== OSTM1 Osteoclastogenesis associated transmembrane protein 1 in Sus scrofa [F1RT27] ==

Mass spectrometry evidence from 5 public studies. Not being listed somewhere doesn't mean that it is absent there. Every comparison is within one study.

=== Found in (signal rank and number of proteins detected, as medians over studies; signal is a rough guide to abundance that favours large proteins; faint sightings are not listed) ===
anterior pituitary cells	rank 2300 of 6400 (1 study)
granulosa cells	rank 2800 of 4300 (1 study)
liver	rank 3800 of 5600 (1 study)
pancreas	rank 4200 of 6900 (1 study)

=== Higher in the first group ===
240 days vs 60 days of age — backfat of Ningxiang barrow pigs — 1.4x (n=3)